Macaca mulatta KLKB1, Plasma kallikrein

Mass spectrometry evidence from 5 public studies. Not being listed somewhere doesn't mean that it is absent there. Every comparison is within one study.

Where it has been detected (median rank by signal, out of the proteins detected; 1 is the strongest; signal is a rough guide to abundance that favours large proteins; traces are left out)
- cerebrospinal fluid — #230 of 750 (1 study)
- seminal plasma — #590 of 1600 (1 study)
- femoral vein — #1100 of 3300 (1 study)
- aortic arch — #1700 of 4800 (1 study)
- femoral artery — #1600 of 3500 (1 study)
- liver — #2200 of 4900 (1 study)
- carotid artery — #2100 of 4500 (1 study)
- ovary — #2300 of 4400 (1 study)
- uterus — #2400 of 4800 (1 study)
- lung — #2900 of 6200 (1 study)
- adrenal gland — #3300 of 7100 (1 study)
- facial skin — #2300 of 3400 (1 study)
- cecum — #3400 of 6500 (1 study)
- skin of back — #3200 of 5300 (1 study)
- ileocecum — #3400 of 5300 (1 study)
- thymus — #3900 of 6800 (1 study)
- pituitary gland — #4300 of 7200 (1 study)
- fallopian tube — #4400 of 6400 (1 study)

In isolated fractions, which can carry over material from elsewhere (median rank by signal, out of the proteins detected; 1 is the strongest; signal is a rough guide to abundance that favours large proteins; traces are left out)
- blood plasma, depleted of abundant proteins — #49 of 300 (1 study)
- amniotic fluid, depleted of abundant proteins — #120 of 1300 (1 study)

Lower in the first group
- gestation day 110 vs day 85 [albumin-depleted amniotic fluid from pregnant rhesus macaques]: 1.4-fold (n=7)
- gestation day 135 vs day 85 [albumin-depleted amniotic fluid from pregnant rhesus macaques]: 1.3-fold (n=7)